## LRRC58 – Leucine-rich repeat-containing protein 58 in Homo sapiens

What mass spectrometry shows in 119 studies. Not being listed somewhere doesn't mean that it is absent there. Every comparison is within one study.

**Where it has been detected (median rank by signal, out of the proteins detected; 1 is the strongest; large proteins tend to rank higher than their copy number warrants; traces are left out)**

- soleus muscle | rank 530 of 5800 (1 study)
- LS180 cells | rank 2300 of 11000 (1 study)
- CHLA-266 cells | rank 1300 of 2700 (1 study)
- RKO cells | rank 2000 of 4700 (2 studies, 1600 to 2500)
- melanoma cells | rank 2600 of 7400 (1 study)
- DLD-1 cells | rank 2600 of 6600 (3 studies, 2500 to 4000)
- LP-1 cells | rank 3000 of 8100 (1 study)
- OPM-2 cells | rank 3100 of 8100 (1 study)
- NCI-H1975 cells | rank 3000 of 7900 (1 study)
- P12-ICHIKAWA cells | rank 2000 of 3300 (1 study)
- COR-L24 cells | rank 3200 of 8500 (1 study)
- MEL202 R625G-DEG cells | rank 3200 of 7900 (1 study)
- MAST109 cells | rank 3500 of 8700 (1 study)
- MM6 cells | rank 2900 of 5900 (1 study)
- SKM-1 cells | rank 2900 of 6000 (1 study)
- HMy2.C1R cells | rank 3400 of 7700 (1 study)
- U937 cells | rank 3000 of 5800 (5 studies, 2000 to 5000)
- OCI-AML5 cells | rank 3000 of 5900 (1 study)
- OCI-Ly1 cells | rank 3600 of 7900 (1 study)
- Ishikawa cells | rank 3300 of 6800 (1 study)
- HL-60 cells | rank 3100 of 5600 (2 studies, 2800 to 3400)
- Mast97 cells | rank 3900 of 8700 (1 study)
- MCF-7 cells | rank 3600 of 7400 (4 studies, 2600 to 4400)
- SK-N-BE(2)-C cells | rank 2900 of 4700 (1 study)
- SW480 cells | rank 4000 of 8500 (1 study)
- KCNR cells | rank 4100 of 8700 (1 study)
- PANC-1 cells | rank 4000 of 8400 (1 study)
- ML-2 cells | rank 3300 of 5800 (1 study)
- TT cells | rank 4000 of 8100 (1 study)
- U1 cells (Homo sapiens with Human immunodeficiency virus 1) | rank 3600 of 6400 (1 study)
- SH-SY5Y cells | rank 3700 of 7000 (7 studies, 3300 to 5100)
- KG-1 cells | rank 3500 of 6000 (1 study)
- RCC4 cells | rank 3600 of 6300 (1 study)
- EOL-1 cells | rank 3400 of 5900 (1 study)
- SIG-M5 cells | rank 3400 of 5800 (1 study)
- MOLT-4 cells | rank 3500 of 6100 (1 study)
- Mono-Mac-6 cells | rank 3500 of 6000 (1 study)
- MCF7 and T47D cells | rank 4000 of 7400 (1 study)
- SW620 cells | rank 3900 of 7200 (1 study)
- MelJuSo cells | rank 3800 of 6700 (1 study)
- THP-1 cells | rank 3900 of 7100 (1 study)
- articular chondrocytes | rank 4000 of 7200 (1 study)
- OECM-1 cells | rank 3900 of 6700 (1 study)
- HCT116 cells | rank 3900 of 6700 (3 studies, 3800 to 4200)
- MD55A3 cells | rank 4200 of 7700 (1 study)
- low-grade serous ovarian carcinoma cell lines | rank 3500 of 5500 (1 study)
- JJN-3 cells | rank 4400 of 8400 (1 study)
- MM.1S cells | rank 4000 of 6900 (2 studies, 3700 to 4300)
- OCI-AML3 cells | rank 3900 of 6000 (1 study)
- Jurkat cells | rank 4500 of 8100 (4 studies, 2400 to 5800)
- TEX cells | rank 4100 of 6800 (1 study)
- SW1463 cells | rank 4700 of 8600 (1 study)
- glioblastoma cells | rank 4300 of 7200 (1 study)
- prostate cancer cells | rank 5100 of 9600 (1 study)
- ME-1 cells | rank 3900 of 5800 (1 study)
- jejunal enteroids | rank 4300 of 6700 (1 study)
- CD8+ CAR-T cells | rank 4200 of 6400 (1 study)
- microglia | rank 4500 of 7200 (1 study)
- K562 cells | rank 5000 of 8300 (2 studies, 4300 to 5600)
- LS1034 cells | rank 4900 of 7900 (1 study)
- A549 cells | rank 4500 of 6400 (3 studies, 3700 to 4900)
- BE(2)-C cells | rank 4800 of 7400 (1 study)
- SNU-423 cells | rank 4600 of 6600 (1 study)
- glioma stem cells | rank 4900 of 7000 (1 study)
- MIA PaCa-2 cells | rank 5600 of 8600 (1 study)
- lymphoma cell lines | rank 5700 of 9100 (1 study)
- cultured cancer cells | rank 5800 of 8300 (1 study)

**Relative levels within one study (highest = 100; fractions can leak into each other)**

- haematopoietic and lymphoid cancer cell lines 100, prostate cancer cell lines 63, central nervous system cancer cell lines 36, bone cancer cell lines 34, down to autonomic ganglia cancer cell lines 14
- SK-BR-3 cells 100, HCC1569 cells 91, MCF7 cells 88, LCC2 cells 87, down to HCC1937 cells 24
- MDA-MB-157 cells 100, T47D cells 94, MCF7 cells 90, SUM149PT cells 37, down to HCC38 cells 19
- HCC1599 cells 100, HCC2157 cells 65, MDA-MB-468 cells 61, MDA-MB-231 cells 36, down to SUM185PE cells 27
- MM6 cells 100, SKM-1 cells 98, U-937 cells 89, OCI-AML5 cells 88, down to OCI-AML2 cells 8
- SK-MEL-3 cells 100, SH-4 cells 27, RPMI-7951 cells 12, G-361 cells 10, down to SK-MEL-1 cells 6
- MOLT-3 cells 100, COG-LL-317 cells 95, PF-382 cells 94, P12-ICHIKAWA cells 93, down to BE-13 cells 22
- COR-L24 cells 100, TT cells 59
- SNU-182 cells 100, PH5CH hepatocytes 79, HLE cells 12, SNU-387 cells 4, down to Hep3B cells 1
- NCI-H1975 cells 100, MCF7 cells 47, SK-MEL-147 cells 8, SK-MEL-2 cells 6, down to A431 cells 3
- PH5CM-LTb1 cells 100, PH5CH-LTm cells 42, SNU-182 cells 42, PH5CH cells 33, down to Hep3B cells 1

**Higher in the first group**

- human 22Rv1 prostate cancer cells; long-term zinc treatment vs untreated: 2.8x (n=3)
- human 22Rv1 prostate cancer cells vs human RWPE-1 benign prostate epithelial cells; 22Rv1 prostate cancer cells vs benign RWPE-1 cells, both in MEM: quantified only in 22Rv1 (n=3)
- migrasomes purified from human 786-O renal carcinoma cells; ITM2B knockdown vs control: 6.5x (n=3)
- primary B cells isolated from human peripheral blood and cultured; EBV infection (2 days) vs uninfected: 3.8x (n=3)
- primary B cells isolated from human peripheral blood and cultured; EBV infection (4 days) vs uninfected: 6x (n=3)
- primary B cells isolated from human peripheral blood and cultured; EBV infection (7 days) vs uninfected: 2.9x (n=3)
- human BE(2)-C neuroblastoma cells; metabolite adjuvants vs without adjuvants: 1.6x (n=3)
- human BT474 breast cancer cells; 20 µM E2 vs untreated: 1.8x (n=4)
- human HEK293T cells; cysteine-free medium vs complete medium (24 h): quantified only in cys-free (n=4)
- human HEK293T cells; 0.2 mM CoCl2 (24 h) vs untreated: 3.1x (n=3)
- human HT-1080 fibrosarcoma cells; elesclomol with CuCl2 vs vehicle (DMSO): 4.7x (n=3)
- human IMR90 lung fibroblasts; 8 uM Bortezomib (4 h) vs untreated, proliferative cells: quantified only in Prolif. + Bortezomib (n=4)
- human IMR90 lung fibroblasts; 8 uM Bortezomib (4 h) vs untreated, senescent cells: quantified only in Senescent + Bortezomib (n=4)
- human induced pluripotent stem cells 201B7 vs human dermal fibroblasts HDF1388 in culture; iPSC 201B7 vs parental dermal fibroblasts: quantified only in iPSC (n=3)
- human Jurkat T cells; activation for 6 h vs unstimulated: 1.6x (n=3)
- human MCF-7 breast cancer cells FACS-sorted from 3D spheroids; co-culture with neural progenitor cells vs spheroids alone: 2.3x (n=4)
- human MCF-7 breast cancer cells; Melbourne Medium vs conventional DMEM, both in 2D culture: 2.4x (n=4)
- human MCF7 breast cancer cells; tamoxifen-resistant (TAMR) vs parental, both serum-starved and unstimulated: 9.4x (n=3)
- human MDA-MB-231 triple-negative breast cancer cells; cisplatin-resistant vs cisplatin-sensitive: 1.8x (n=3)
- human MOLM-14 acute myeloid leukemia cells; 100 nM crenolanib vs DMSO control: 1.6x (n=3)
- human MOLM-14 acute myeloid leukemia cells; crenolanib plus HPI-1 combination vs DMSO control: 1.8x (n=3)
- human OPM2 multiple myeloma cells; 3 nM carfilzomib (16 h) vs DMSO: 1.3x (n=3)
- human PANC-1 pancreatic cancer cells; RMC-7977 (168 h) vs DMSO: 1.5x (n=3)
- human U1 promonocytic cells latently infected with HIV-1; DON vs untreated: 1.9x (n=3)
- human U1 promonocytic cells latently infected with HIV-1; DON plus prostratin vs untreated: 1.9x (n=3)
- human U937 promonocytic cells; prostratin vs untreated: 1.8x (n=3)
- human U937 promonocytic cells; DON vs untreated: 1.7x (n=3)
- human U937 promonocytic cells; DON plus prostratin vs untreated: 1.8x (n=3)
- primary human umbilical vein endothelial cells (HUVEC); 0.5 mM glyoxal (48 h) vs untreated: 2.6x (n=4)
- tissue-engineered human veins; reconditioning with whole blood vs decellularized: 2.3x (n=15)

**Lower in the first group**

- human A431 epidermoid carcinoma cells; gefitinib (24 h) vs untreated, both with control siRNA: 1.3x (n=3)
- human A431 epidermoid carcinoma cells; gefitinib (48 h) vs untreated, both with control siRNA: 1.8x (n=3)
- human A431 epidermoid carcinoma cells; gefitinib (48 h) vs untreated, both with BCL6 siRNA: 2x (n=3)
- human A549 lung adenocarcinoma cells; bleomycin (60 ug/mL, 72 h) vs DMSO control: 1.6x (n=5)
- human A549 lung carcinoma cells; cisplatin vs dimethylformamide vehicle: 3.5x (n=5)
- human A549-ACE2 cells; SARS-CoV-2 infection (24 h) vs uninfected: 1.8x (n=2)
- differentiated polarized monolayers of human ARPE-19 cells; LPS (24 h) vs untreated: 2x (n=3)
- human GSC456 glioblastoma stem cells; YRDC knockdown vs control knockdown, both in high threonine medium: 1.3x (n=4)
- human HCT116 cells with auxin-inducible degron-tagged UPF1; auxin-induced UPF1 depletion (12 h) vs DMSO: 1.7x (n=3)
- human HCT116 cells with auxin-inducible degron-tagged UPF1; auxin-induced UPF1 depletion (15 h) vs DMSO: 2.6x (n=5)
- human HCT116 cells with auxin-inducible degron-tagged UPF1; auxin-induced UPF1 depletion (18 h) vs DMSO: 2.6x (n=5)
- human HEK293 wild-type cells; hypoxia (1% O2, 1 week) vs normoxia (21% O2): 2.4x (n=3)
- human HEK293T cells; LRRC58 siRNA vs non-targeting siRNA, both in cysteine-free medium: quantified only in NT siRNA, no cys (n=3)
- human hematopoietic stem cells cultured ex vivo; day 11 vs day 7 of culture: quantified only in Day 7 (n=4)
- human LUHMES cells differentiated towards neurons in culture; day 15 of differentiation vs day 0, wild type: 3.8x (n=3)
- Mel-167 circulating melanoma tumor cell line with doxycycline-inducible CTTN shRNA; doxycycline-induced CTTN knockdown vs uninduced: 1.7x (n=3)
- human MM.1S multiple myeloma cells; E14 (1 µM, 18 h) vs DMSO: 7x (n=4)
- human MP41 uveal melanoma cells expressing Cas9 with a doxycycline-inducible CDS2 sgRNA; doxycycline-induced CDS2 knockout vs DMSO vehicle: 4.1x (n=3)
- human OCI-Ly8 diffuse large B cell lymphoma cells; DOT1L inhibitor plus EZH2 inhibitor vs DMSO: 1.5x (n=4)
- human PANC-1 pancreatic cancer cells; PRLX-93936 (500 nM, 10 h) vs DMSO: 2.5x (n=3)
- pancreatic cells differentiated in vitro from human embryonic stem cell line HUES8; day 59 duct-like organoids vs day 13 pancreatic progenitors: 5.4x (n=3)
- retinoic acid-differentiated human SH-SY5Y neuroblastoma cells; BCH-HSP-C01 vs DMSO vehicle, in AP4B1 wild type cells: quantified only in WT DMSO (n=6)
- human SH-SY5Y neuroblastoma cells; differentiated vs undifferentiated, wild type: 2.4x (n=3)
- human SH-SY5Y neuroblastoma cells; retinoic acid in 10% FBS for 6 days vs undifferentiated: 2.8x (n=3)
- human SH-SY5Y neuroblastoma cells; retinoic acid then retinoic acid plus TPA in 10% FBS for 6 days vs undifferentiated: 2.6x (n=3)
- human SH-SY5Y neuroblastoma cells; retinoic acid in 3% FBS for 6 days vs undifferentiated: 1.8x (n=3)
- human SH-SY5Y neuroblastoma cells; retinoic acid then retinoic acid plus TPA in 3% FBS for 6 days vs undifferentiated: 1.9x (n=3)
- human SH-SY5Y neuroblastoma cells; differentiation for 10 days vs undifferentiated, wild type: 1.9x (n=3)
- human SW620 colorectal adenocarcinoma cells vs human SW480 colorectal adenocarcinoma cells; SW620 vs SW480 cells: 3x (n=3)
- human U251 glioblastoma cells under continuous temozolomide treatment; temozolomide for 6 days vs untreated: 2.1x (n=5)

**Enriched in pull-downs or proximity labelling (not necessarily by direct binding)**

- StcE E447D mucin pull-downs from human Capan-2 pancreatic cancer cell lysate vs human Capan-2 pancreatic cancer cell lysate; StcE E447D pull-down vs unenriched lysate: 17x (n=3)
- anti-FLAG/STREP affinity purifications from human HEK293T cells; FLAG-STREP-Elongin-C/MYC-Elongin-B pull-down vs FLAG-STREP empty vector pull-down: quantified only in Elongin-C bait (n=3)

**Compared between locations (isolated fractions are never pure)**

- Homo sapiens CD4+ T cells; membrane/organelle fraction vs cytosol, resting cells: 2.3x lower (n=3)
- Homo sapiens HEK293F cells; nuclear fraction vs cytoplasmic fraction: 4.7x lower (n=4)
- Homo sapiens; HepG2 cells vs PH5CH hepatocytes: 61x lower (n=3)
- Homo sapiens; HLE cells vs PH5CH hepatocytes: 6.4x lower (n=3)
- Homo sapiens; hiPS cells vs HEK293 cells, both carrying inducible KRAB-dCas9: 7.1x lower (n=3)